Title: Nuclear extract proteome of formaldehyde-crosslinked mouse liver at ZT4 (rows 1–270 of 6503)

Livers from C57BL/6N mice collected at ZT4 were crosslinked with formaldehyde, and a nuclear extract was prepared and sonicated to shear chromatin. This material served as the input for chromatin immunoprecipitation and was also measured directly to gauge protein levels.

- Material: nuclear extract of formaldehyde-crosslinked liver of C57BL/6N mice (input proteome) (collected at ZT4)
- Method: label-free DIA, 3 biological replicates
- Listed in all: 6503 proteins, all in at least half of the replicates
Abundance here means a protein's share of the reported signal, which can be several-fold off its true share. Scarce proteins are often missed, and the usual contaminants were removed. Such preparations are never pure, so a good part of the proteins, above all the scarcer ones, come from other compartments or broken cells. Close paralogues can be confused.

Histone H2A type 1-F (Hist1h2af): 1.8%, annotated in: nucleus and chromosome; Alcohol dehydrogenase 1 (Adh1): 1.4%, annotated in: cytoplasm; 3-ketoacyl-CoA thiolase, mitochondrial (Acaa2): 1.4%, annotated in: mitochondrion; Catalase (Cat): 1.3%, annotated in: peroxisome; Carbamoyl-phosphate synthase [ammonia], mitochondrial (Cps1): 1.3%, annotated in: mitochondrion and nucleus; Histone H2B type 2-B (H2bc18): 1.1%, annotated in: nucleus and chromosome; Hemoglobin subunit alpha (Hba): 1%; Glyceraldehyde-3-phosphate dehydrogenase (Gapdh): 0.97%, annotated in: cytoplasm and cytosol; Keratin, type I cytoskeletal 18 (Krt18): 0.87%, annotated in: nucleus and cytoplasm; Glutathione S-transferase A3 (Gsta3): 0.81%, annotated in: cytoplasm; Sterol carrier protein 2 (Scp2): 0.77%, annotated in: cytoplasm and peroxisome; Aldehyde dehydrogenase, mitochondrial (Aldh2): 0.75%, annotated in: mitochondrion; Argininosuccinate synthase (Ass1): 0.69%, annotated in: cytoplasm and cytosol; Elongation factor 1-alpha 1 (Eef1a1): 0.69%, annotated in: cytoplasm and nucleus; Heterogeneous nuclear ribonucleoprotein A3 (Hnrnpa3): 0.65%, annotated in: nucleus; Glutamate dehydrogenase 1, mitochondrial (Glud1): 0.62%, annotated in: mitochondrion and endoplasmic reticulum; Adenosylhomocysteinase (Ahcy): 0.61%, annotated in: cytoplasm and melanosome; Heterogeneous nuclear ribonucleoproteins A2/B1 (Hnrnpa2b1): 0.61%, annotated in: nucleus and nucleoplasm; Beta-globin (Hbb-bs): 0.55%; Histone H2A.Z (H2az1/H2az2): 0.55%, annotated in: nucleus and chromosome; ATP synthase F(1) complex catalytic subunit beta, mitochondrial (Atp5f1b): 0.55%, annotated in: mitochondrion; Ubiquitin-ribosomal protein eS31 fusion protein (Rps27a): 0.53%, annotated in: cytoplasm and nucleus; Histone H1.3 (H1-3): 0.51%, annotated in: nucleus and chromosome.
Sarcosine dehydrogenase, mitochondrial (Sardh): 0.5%, annotated in: mitochondrion; Keratin, type II cytoskeletal 8 (Krt8): 0.5%, annotated in: cytoplasm and nucleus; Peroxisomal acyl-coenzyme A oxidase 1 (Acox1): 0.48%, annotated in: peroxisome; Betaine--homocysteine S-methyltransferase 1 (Bhmt): 0.47%, annotated in: cytoplasm and cytosol; 3-ketoacyl-CoA thiolase A, peroxisomal (Acaa1a): 0.46%, annotated in: peroxisome; Uricase (Uox): 0.44%, annotated in: peroxisome and mitochondrion; Peroxiredoxin-1 (Prdx1): 0.44%, annotated in: cytoplasm; Small ribosomal subunit protein uS10 (Rps20): 0.43%, annotated in: cytoplasm; Glutamine synthetase (Glul): 0.42%, annotated in: cytoplasm and cytosol; Carbonic anhydrase 3 (Ca3): 0.41%, annotated in: cytoplasm; Heat shock cognate 71 kDa protein (Hspa8): 0.4%, annotated in: cytoplasm and melanosome; Fatty acid-binding protein, liver (Fabp1): 0.39%, annotated in: cytoplasm; Cytochrome c, somatic (Cycs): 0.39%, annotated in: mitochondrion; Histone H4 (H4c1): 0.38%, annotated in: nucleus and chromosome; Heterogeneous nuclear ribonucleoprotein K (Hnrnpk): 0.38%, annotated in: cytoplasm and nucleus; Eukaryotic translation initiation factor 5A-1 (Eif5a): 0.37%, annotated in: cytoplasm and nucleus; Putative protein-lysine deacylase ABHD14B (Abhd14b): 0.36%, annotated in: cytoplasm and nucleus; Cytochrome b5 (Cyb5a): 0.36%, annotated in: endoplasmic reticulum and microsome membrane; Isocitrate dehydrogenase [NADP], mitochondrial (Idh2): 0.35%, annotated in: mitochondrion; Peroxisomal bifunctional enzyme (Ehhadh): 0.34%, annotated in: peroxisome; Glutathione S-transferase Mu 1 (Gstm1): 0.32%, annotated in: cytoplasm; Glutathione S-transferase theta-1 (Gstt1): 0.32%, annotated in: cytoplasm and nucleus; Small ribosomal subunit protein eS12 (Rps12): 0.32%, annotated in: nucleus and nucleolus.
UDP-glucuronosyltransferase (Ugt2b1): 0.31%; Vigilin (Hdlbp): 0.31%, annotated in: cytoplasm and nucleus; Sorbitol dehydrogenase (Sord): 0.3%, annotated in: mitochondrion and cell projection; Serine hydrolase BPHL (Bphl): 0.3%, annotated in: mitochondrion; Pyruvate carboxylase, mitochondrial (Pc): 0.3%, annotated in: mitochondrion; High mobility group protein B1 (Hmgb1): 0.3%, annotated in: nucleus and cytoplasm; Sulfotransferase 1A1 (Sult1a1): 0.3%, annotated in: cytoplasm; Fatty acid synthase (Fasn): 0.29%, annotated in: cytoplasm and melanosome; Electron transfer flavoprotein subunit alpha, mitochondrial (Etfa): 0.28%, annotated in: mitochondrion; Adenosine 5'-monophosphoramidase HINT2 (Hint2): 0.28%, annotated in: mitochondrion; Large ribosomal subunit protein P2 (Rplp2): 0.28%; Arginase-1 (Arg1): 0.28%, annotated in: cytoplasm and cytoplasmic granule; Tubulin beta-4B chain (Tubb4b): 0.27%, annotated in: cytoplasm and cytoskeleton; Medium-chain specific acyl-CoA dehydrogenase, mitochondrial (Acadm): 0.27%, annotated in: mitochondrion; Methylmalonate-semialdehyde/malonate-semialdehyde dehydrogenase [acylating], mitochondrial (Aldh6a1): 0.27%, annotated in: mitochondrion; Actin, gamma-enteric smooth muscle (Actg2): 0.26%, annotated in: cytoplasm and cytoskeleton; Actin, cytoplasmic 1 (Actb): 0.26%, annotated in: cytoplasm and cytoskeleton; Fructose-bisphosphate aldolase B (Aldob): 0.26%, annotated in: cytoplasm and cytosol; 3-hydroxyisobutyrate dehydrogenase, mitochondrial (Hibadh): 0.25%, annotated in: mitochondrion; Hydroxymethylglutaryl-CoA synthase, mitochondrial (Hmgcs2): 0.25%, annotated in: mitochondrion; Nucleoside diphosphate kinase A (Nme1): 0.24%, annotated in: cytoplasm and nucleus; Leucine-rich repeat-containing protein 59 (Lrrc59): 0.24%, annotated in: microsome membrane and endoplasmic reticulum; Glutathione S-transferase P 1 (Gstp1): 0.24%, annotated in: cytoplasm and mitochondrion.
Succinate--CoA ligase [ADP/GDP-forming] subunit alpha, mitochondrial (Suclg1): 0.23%, annotated in: mitochondrion; Large ribosomal subunit protein uL11 (Rpl12): 0.23%, annotated in: cytoplasm; Small ribosomal subunit protein uS13 (Rps18): 0.23%, annotated in: cytoplasm; Tubulin alpha-1C chain (Tuba1c): 0.23%, annotated in: cytoplasm and cytoskeleton; Phosphoglycerate kinase 1 (Pgk1): 0.22%, annotated in: cytoplasm and cytosol; ATP synthase F(1) complex subunit alpha, mitochondrial (Atp5f1a): 0.22%, annotated in: mitochondrion and cell membrane; Large ribosomal subunit protein uL22 (Rpl17): 0.22%, annotated in: cytoplasm; Ubiquitin-like FUBI-ribosomal protein eS30 fusion protein (Fau): 0.22%, annotated in: nucleus and cytoplasm; 10 kDa heat shock protein, mitochondrial (Hspe1): 0.21%, annotated in: mitochondrion; Peptidyl-prolyl cis-trans isomerase A (Ppia): 0.21%, annotated in: cytoplasm and secreted; 60 kDa heat shock protein, mitochondrial (Hspd1): 0.21%, annotated in: mitochondrion; Indolethylamine N-methyltransferase (Inmt): 0.21%, annotated in: cytoplasm; Histone H1.2 (H1-2): 0.21%, annotated in: nucleus and chromosome; Serine/arginine-rich splicing factor 3 (Srsf3): 0.21%, annotated in: nucleus and cytoplasm; 2,4-dienoyl-CoA reductase [(3E)-enoyl-CoA-producing], mitochondrial (Decr1): 0.21%, annotated in: mitochondrion; Cytosolic 10-formyltetrahydrofolate dehydrogenase (Aldh1l1): 0.2%, annotated in: cytoplasm and cytosol; Cytochrome P450 2C54 (Cyp2c54): 0.2%, annotated in: endoplasmic reticulum and microsome membrane; Small ribosomal subunit protein eS4 (Rps4x): 0.2%, annotated in: cytoplasm and nucleus; 3-ketoacyl-CoA thiolase B, peroxisomal (Acaa1b): 0.2%, annotated in: peroxisome; Myosin light polypeptide 6 (Myl6): 0.2%; Histone H3.1 (H3c1): 0.2%, annotated in: nucleus and chromosome; Small ribosomal subunit protein uS11 (Rps14): 0.2%, annotated in: cytoplasm and nucleus; Protein disulfide-isomerase (P4hb): 0.2%, annotated in: endoplasmic reticulum and melanosome.
Heat shock protein HSP 90-beta (Hsp90ab1): 0.2%, annotated in: cytoplasm and melanosome; Small ribosomal subunit protein eS7 (Rps7): 0.2%, annotated in: cytoplasm and cytoskeleton; Heterogeneous nuclear ribonucleoprotein H (Hnrnph1): 0.2%, annotated in: nucleus and nucleoplasm; Estradiol 17 beta-dehydrogenase 5 (Akr1c6): 0.2%; Advanced glycosylation end product-specific receptor (Ager): 0.19%, detected in 2 of 3, annotated in: cell membrane and cell projection; Translocon-associated protein subunit alpha (Ssr1): 0.19%, annotated in: endoplasmic reticulum; Isocitrate dehydrogenase [NADP] cytoplasmic (Idh1): 0.19%, annotated in: cytoplasm and cytosol; Delta-1-pyrroline-5-carboxylate dehydrogenase, mitochondrial (Aldh4a1): 0.19%, annotated in: mitochondrion; Trifunctional enzyme subunit beta, mitochondrial (Hadhb): 0.19%, annotated in: mitochondrion and endoplasmic reticulum; Heterogeneous nuclear ribonucleoprotein D0 (Hnrnpd): 0.19%, annotated in: nucleus and cytoplasm; Cytochrome c oxidase subunit NDUFA4 (Ndufa4): 0.19%, annotated in: mitochondrion; Tropomyosin alpha-3 chain (Tpm3): 0.19%, annotated in: cytoplasm and cytoskeleton; NADPH--cytochrome P450 reductase (Por): 0.18%, annotated in: endoplasmic reticulum; Cytochrome P450 2E1 (Cyp2e1): 0.18%, annotated in: endoplasmic reticulum and microsome membrane; Large ribosomal subunit protein uL23 (Rpl23a): 0.18%, annotated in: cytoplasm and nucleus; Macrophage migration inhibitory factor (Mif): 0.18%, annotated in: secreted and cytoplasm; Protein disulfide-isomerase A3 (Pdia3): 0.18%, annotated in: endoplasmic reticulum and melanosome; 3-alpha-hydroxysteroid dehydrogenase type 1 (Akr1c14): 0.18%; Heterogeneous nuclear ribonucleoprotein A/B (Hnrnpab): 0.17%, annotated in: nucleus and cytoplasm; Aldehyde dehydrogenase 1A1 (Aldh1a1): 0.17%, annotated in: cytoplasm and cytosol; Phenylalanine-4-hydroxylase (Pah): 0.17%; Glycine N-methyltransferase (Gnmt): 0.17%, annotated in: cytoplasm; Small ribosomal subunit protein eS10 (Rps10): 0.17%, annotated in: cytoplasm and nucleus.
UDP-glucuronosyltransferase 1A1 (Ugt1a1): 0.17%, annotated in: endoplasmic reticulum; Ribosome-binding protein 1 (Rrbp1): 0.17%, annotated in: endoplasmic reticulum; Acetyl-CoA acetyltransferase, mitochondrial (Acat1): 0.16%, annotated in: mitochondrion; Glycogen phosphorylase, liver form (Pygl): 0.16%, annotated in: cytoplasm and cytosol; THO complex subunit 4 (Alyref): 0.16%, annotated in: nucleus and cytoplasm; Small ribosomal subunit protein uS4 (Rps9): 0.16%, annotated in: cytoplasm and nucleus; Acyl-coenzyme A synthetase ACSM1, mitochondrial (Acsm1): 0.15%, annotated in: mitochondrion; GTP:AMP phosphotransferase AK3, mitochondrial (Ak3): 0.15%, annotated in: mitochondrion; Acetyl-CoA acetyltransferase, cytosolic (Acat2): 0.15%, annotated in: cytoplasm and cytosol; Histone H1.4 (H1-4): 0.15%, annotated in: nucleus and chromosome; Large ribosomal subunit protein uL24 (Rpl26): 0.15%, annotated in: cytoplasm; Heterogeneous nuclear ribonucleoprotein L (Hnrnpl): 0.15%, annotated in: nucleus and nucleoplasm; Maleylacetoacetate isomerase (Gstz1): 0.15%, annotated in: cytoplasm; Elongation factor 1-delta (Eef1d): 0.14%, annotated in: nucleus; Dihydrolipoyllysine-residue succinyltransferase component of 2-oxoglutarate dehydrogenase complex, mitochondrial (Dlst): 0.14%, annotated in: mitochondrion and nucleus; Aldehyde dehydrogenase X, mitochondrial (Aldh1b1): 0.14%, annotated in: mitochondrion; Endoplasmic reticulum chaperone BiP (Hspa5): 0.14%, annotated in: endoplasmic reticulum and melanosome; Small ribosomal subunit protein uS5 (Rps2): 0.14%, annotated in: cytoplasm and nucleus; Short-chain specific acyl-CoA dehydrogenase, mitochondrial (Acads): 0.14%, annotated in: mitochondrion; Stress-70 protein, mitochondrial (Hspa9): 0.14%, annotated in: mitochondrion and nucleus; Small ribosomal subunit protein eS19 (Rps19): 0.14%, annotated in: cytoplasm and nucleus; Ras GTPase-activating protein-binding protein 1 (G3bp1): 0.14%, annotated in: cytoplasm and cytosol; Small ribosomal subunit protein eS1 (Rps3a): 0.14%, annotated in: cytoplasm and nucleus.
Ornithine transcarbamylase, mitochondrial (Otc): 0.14%, annotated in: mitochondrion; ATP-binding cassette sub-family D member 3 (Abcd3): 0.13%, annotated in: peroxisome; Electron transfer flavoprotein subunit beta (Etfb): 0.13%, annotated in: mitochondrion; Long-chain specific acyl-CoA dehydrogenase, mitochondrial (Acadl): 0.13%, annotated in: mitochondrion; S-formylglutathione hydrolase (Esd): 0.13%, annotated in: cytoplasm and cytoplasmic vesicle; Bifunctional epoxide hydrolase 2 (Ephx2): 0.13%, annotated in: cytoplasm and peroxisome; Carbonyl reductase [NADPH] 1 (Cbr1): 0.13%, annotated in: cytoplasm; Enoyl-CoA delta isomerase 1, mitochondrial (Eci1): 0.13%, annotated in: mitochondrion; Cytochrome P450 2C29 (Cyp2c29): 0.13%, annotated in: endoplasmic reticulum and microsome membrane; Carnitine O-palmitoyltransferase 2, mitochondrial (Cpt2): 0.13%, annotated in: mitochondrion; ATP synthase peripheral stalk subunit d, mitochondrial (Atp5pd): 0.13%, annotated in: mitochondrion; ADP/ATP translocase 2 (Slc25a5): 0.13%, annotated in: mitochondrion and membrane; Acyl-coenzyme A thioesterase 13 (Acot13): 0.12%, annotated in: cytoplasm and cytosol; Nucleophosmin (Npm1): 0.12%, annotated in: nucleus and nucleolus; Prelamin-A/C (Lmna): 0.12%, annotated in: nucleus and nucleoplasm; Myosin-1 (Myh1): 0.12%, annotated in: cytoplasm and myofibril; Septin-2 (Septin2): 0.12%, annotated in: cytoplasm and cytoskeleton; Microsomal glutathione S-transferase 1 (Mgst1): 0.12%, annotated in: endoplasmic reticulum and mitochondrion; Large ribosomal subunit protein eL31 (Rpl31): 0.12%, annotated in: cytoplasm; Enoyl-CoA hydratase, mitochondrial (Echs1): 0.12%, annotated in: mitochondrion; Probable ATP-dependent RNA helicase DDX5 (Ddx5): 0.12%, annotated in: nucleus and nucleolus; Nucleoside diphosphate kinase B (Nme2): 0.12%, annotated in: cytoplasm and cell projection; Membrane-associated progesterone receptor component 1 (Pgrmc1): 0.12%, annotated in: microsome membrane and endoplasmic reticulum.
Citrate synthase, mitochondrial (Cs): 0.12%, annotated in: mitochondrion; Acyl-CoA-binding protein (Dbi): 0.12%, annotated in: endoplasmic reticulum and Golgi; Amine oxidase [flavin-containing] B (Maob): 0.12%, annotated in: mitochondrion; Small nuclear ribonucleoprotein G (Snrpg): 0.12%, annotated in: cytoplasm and cytosol; Glyoxylate reductase/hydroxypyruvate reductase (Grhpr): 0.11%; 2-hydroxyacyl-CoA lyase 1 (Hacl1): 0.11%, annotated in: peroxisome; Probable imidazolonepropionase (Amdhd1): 0.11%; Core histone macro-H2A.1 (Macroh2a1): 0.11%, annotated in: nucleus and chromosome; Small ribosomal subunit protein eS17 (Rps17): 0.11%, annotated in: cytoplasm and nucleus; Malate dehydrogenase, mitochondrial (Mdh2): 0.11%, annotated in: mitochondrion; Retinol dehydrogenase 7 (Rdh7): 0.11%, annotated in: microsome and endoplasmic reticulum; Hydroxyacyl-coenzyme A dehydrogenase, mitochondrial (Hadh): 0.11%, annotated in: mitochondrion and nucleus; Very long-chain specific acyl-CoA dehydrogenase, mitochondrial (Acadvl): 0.11%, annotated in: mitochondrion; Glutamine amidotransferase-like class 1 domain-containing protein 3, mitochondrial (Gatd3): 0.11%, annotated in: mitochondrion; Small ribosomal subunit protein eS28 (Rps28): 0.11%, annotated in: cytoplasm and cytosol; Myosin-9 (Myh9): 0.11%, annotated in: cytoplasm and cytoskeleton; Thiol S-methyltransferase TMT1B (Tmt1b): 0.11%, annotated in: endoplasmic reticulum and lipid droplet; Elongation factor 1-gamma (Eef1g): 0.11%; Lipoamide acyltransferase component of branched-chain alpha-keto acid dehydrogenase complex, mitochondrial (Dbt): 0.11%, annotated in: mitochondrion; Albumin (Alb): 0.11%, annotated in: secreted; C-1-tetrahydrofolate synthase, cytoplasmic (Mthfd1): 0.11%, annotated in: cytoplasm; Small ribosomal subunit protein uS3 (Rps3): 0.1%, annotated in: cytoplasm and nucleus; Aconitate hydratase, mitochondrial (Aco2): 0.1%, annotated in: mitochondrion.
Peroxisomal sarcosine oxidase (Pipox): 0.1%, annotated in: peroxisome; Vesicle-associated membrane protein-associated protein A (Vapa): 0.1%, annotated in: endoplasmic reticulum and cell membrane; Enoyl-CoA hydratase domain-containing protein 3, mitochondrial (Echdc3): 0.1%, annotated in: mitochondrion; Large ribosomal subunit protein uL3 (Rpl3): 0.1%, annotated in: nucleus and nucleolus; Proline dehydrogenase 1, mitochondrial (Prodh): 0.1%, annotated in: mitochondrion; D-beta-hydroxybutyrate dehydrogenase, mitochondrial (Bdh1): 0.1%, annotated in: mitochondrion; Histone H1.5 (H1-5): 0.1%, annotated in: nucleus and chromosome; Arylacetamide deacetylase (Aadac): 0.1%, annotated in: endoplasmic reticulum and microsome membrane; Asialoglycoprotein receptor 1 (Asgr1): 0.099%, annotated in: membrane; Small ribosomal subunit protein eS21 (Rps21): 0.099%, annotated in: cytoplasm and cytosol; Aspartate aminotransferase, mitochondrial (Got2): 0.099%, annotated in: mitochondrion and cell membrane; Small ribosomal subunit protein uS15 (Rps13): 0.099%, annotated in: cytoplasm and nucleus; S-adenosylmethionine synthase isoform type-1 (Mat1a): 0.099%; Heterogeneous nuclear ribonucleoprotein U (Hnrnpu): 0.099%, annotated in: nucleus and chromosome; Prohibitin 1 (Phb1): 0.098%, annotated in: mitochondrion and nucleus; Translocon-associated protein subunit delta (Ssr4): 0.098%, annotated in: endoplasmic reticulum; Urocanate hydratase (Uroc1): 0.098%; Peroxiredoxin-4 (Prdx4): 0.097%, annotated in: cytoplasm and endoplasmic reticulum; Flavin-containing monooxygenase 5 (Fmo5): 0.096%, annotated in: microsome membrane and endoplasmic reticulum; Alpha-enolase (Eno1): 0.096%, annotated in: cytoplasm and cell membrane; Cytochrome P450 2C37 (Cyp2c37): 0.095%, annotated in: endoplasmic reticulum and microsome membrane; Acidic leucine-rich nuclear phosphoprotein 32 family member A (Anp32a): 0.095%, annotated in: nucleus and cytoplasm; Small ribosomal subunit protein uS14 (Rps29): 0.095%, annotated in: cytoplasm and cytosol.
Calnexin (Canx): 0.095%, annotated in: endoplasmic reticulum and mitochondrion; Protein NipSnap homolog 1 (Nipsnap1): 0.095%, annotated in: mitochondrion; Glycine N-acyltransferase (Glyat): 0.094%, annotated in: mitochondrion; Glycerol-3-phosphate dehydrogenase [NAD(+)], cytoplasmic (Gpd1): 0.093%, annotated in: cytoplasm; Spectrin alpha chain, non-erythrocytic 1 (Sptan1): 0.091%, annotated in: cytoplasm and cytoskeleton; Large ribosomal subunit protein eL20 (Rpl18a): 0.091%, annotated in: cytoplasm; Dolichyl-diphosphooligosaccharide--protein glycosyltransferase subunit 1 (Rpn1): 0.09%, annotated in: endoplasmic reticulum; Large ribosomal subunit protein uL10 (Rplp0): 0.089%, annotated in: nucleus and cytoplasm; Aflatoxin B1 aldehyde reductase member 2 (Akr7a2): 0.089%, annotated in: mitochondrion and Golgi; Small ribosomal subunit protein eS26 (Rps26): 0.089%, annotated in: cytoplasm and cytosol; Hydroxymethylglutaryl-CoA lyase, mitochondrial (Hmgcl): 0.089%, annotated in: mitochondrion and peroxisome; Large ribosomal subunit protein uL18 (Rpl5): 0.088%, annotated in: cytoplasm and nucleus; Cytochrome P450 2D26 (Cyp2d26): 0.087%, annotated in: endoplasmic reticulum and microsome membrane; HMG box-containing protein 1 (Hbp1): 0.087%, annotated in: nucleus; SEC14-like protein 2 (Sec14l2): 0.087%, annotated in: cytoplasm and nucleus; Trifunctional enzyme subunit alpha, mitochondrial (Hadha): 0.087%, annotated in: mitochondrion; Large ribosomal subunit protein eL27 (Rpl27): 0.086%, annotated in: cytoplasm and cytosol; Adenosine 5'-monophosphoramidase HINT1 (Hint1): 0.086%, annotated in: cytoplasm and nucleus; Glutathione peroxidase 1 (Gpx1): 0.086%, annotated in: cytoplasm and mitochondrion; Cytochrome c oxidase subunit 6B1 (Cox6b1): 0.085%, annotated in: mitochondrion; Small ribosomal subunit protein eS6 (Rps6): 0.084%, annotated in: cytoplasm and nucleus; ATP synthase peripheral stalk subunit OSCP, mitochondrial (Atp5po): 0.084%, annotated in: mitochondrion; Peroxisomal multifunctional enzyme type 2 (Hsd17b4): 0.084%, annotated in: peroxisome.
Thiosulfate sulfurtransferase (Tst): 0.084%, annotated in: mitochondrion; Guanidino acid hydrolase, mitochondrial (Agmat): 0.083%, annotated in: mitochondrion; Splicing factor, proline- and glutamine-rich (Sfpq): 0.082%, annotated in: nucleus and cytoplasm; NADH-cytochrome b5 reductase 3 (Cyb5r3): 0.082%, annotated in: endoplasmic reticulum and mitochondrion; Small ribosomal subunit protein eS27-like (Rps27l): 0.081%; Polyadenylate-binding protein 1 (Pabpc1): 0.081%, annotated in: cytoplasm and stress granule; Small COPII coat GTPase SAR1B (Sar1b): 0.081%, annotated in: endoplasmic reticulum and Golgi; Triokinase/FMN cyclase (Tkfc): 0.081%; Lactoylglutathione lyase (Glo1): 0.081%; Large ribosomal subunit protein uL16 (Rpl10): 0.081%, annotated in: cytoplasm; Elongation factor Tu, mitochondrial (Tufm): 0.081%, annotated in: mitochondrion; Nascent polypeptide-associated complex subunit alpha, muscle-specific form (Naca): 0.08%, annotated in: cytoplasm and nucleus; Long-chain-fatty-acid--CoA ligase 1 (Acsl1): 0.079%, annotated in: mitochondrion and peroxisome; Large ribosomal subunit protein eL29 (Rpl29): 0.079%, annotated in: cytoplasm; Bifunctional 3'-phosphoadenosine 5'-phosphosulfate synthase 2 (Papss2): 0.079%; Peroxiredoxin-5, mitochondrial (Prdx5): 0.078%, annotated in: mitochondrion and cytoplasm; Elongation factor 1-beta (Eef1b): 0.078%; Small ribosomal subunit protein uS7 (Rps5): 0.078%, annotated in: cytoplasm and nucleus; Large ribosomal subunit protein uL5 (Rpl11): 0.078%, annotated in: nucleus and nucleolus; Histone H1.0 (H1-0): 0.077%, annotated in: nucleus and chromosome; Pterin-4-alpha-carbinolamine dehydratase (Pcbd1): 0.077%, annotated in: cytoplasm and nucleus; Aldehyde dehydrogenase family 3 member A2 (Aldh3a2): 0.077%, annotated in: membrane and microsome membrane; Staphylococcal nuclease domain-containing protein 1 (Snd1): 0.076%, annotated in: cytoplasm and nucleus.
Nucleolin (Ncl): 0.076%, annotated in: nucleus and nucleolus; Large ribosomal subunit protein uL30 (Rpl7): 0.076%, annotated in: cytoplasm; Small ribosomal subunit protein uS9 (Rps16): 0.075%, annotated in: cytoplasm and nucleus; Peroxisomal trans-2-enoyl-CoA reductase (Pecr): 0.075%, annotated in: peroxisome; Thyroid hormone receptor-associated protein 3 (Thrap3): 0.075%, annotated in: nucleus and nucleoplasm; Transcription factor BTF3 homolog 4 (Btf3l4): 0.075%; Adenylate kinase 4, mitochondrial (Ak4): 0.075%, annotated in: mitochondrion; Heat shock protein HSP 90-alpha (Hsp90aa1): 0.074%, annotated in: nucleus and cytoplasm; SERPINE1 mRNA-binding protein 1 (Serbp1): 0.074%, annotated in: cytoplasm and nucleus; Large ribosomal subunit protein uL1 (Rpl10a): 0.074%, annotated in: cytoplasm; Endoplasmin (Hsp90b1): 0.074%, annotated in: endoplasmic reticulum and sarcoplasmic reticulum lumen; Acyl-CoA-binding domain-containing protein 5 (Acbd5): 0.073%, annotated in: peroxisome; Clathrin heavy chain 1 (Cltc): 0.073%, annotated in: cytoplasmic vesicle membrane and membrane; Serine/arginine-rich splicing factor 7 (Srsf7): 0.072%, annotated in: nucleus and cytoplasm; 5-hydroxyisourate hydrolase (Urah): 0.072%, annotated in: peroxisome; Glutathione S-transferase theta-3 (Gstt3): 0.071%, annotated in: cytoplasm; Small ribosomal subunit protein eS25 (Rps25): 0.071%, annotated in: cytoplasm.

Values are each protein's share of the total signal, not absolute amounts. Histones rank high, but so do abundant hepatocyte enzymes, including carbamoyl-phosphate synthase and argininosuccinate synthase of the urea cycle, alcohol dehydrogenase, catalase and fatty acid-binding protein. This shows the extract is a crude nuclear preparation with substantial cytoplasmic, mitochondrial and peroxisomal material. Hemoglobin comes from blood in the tissue.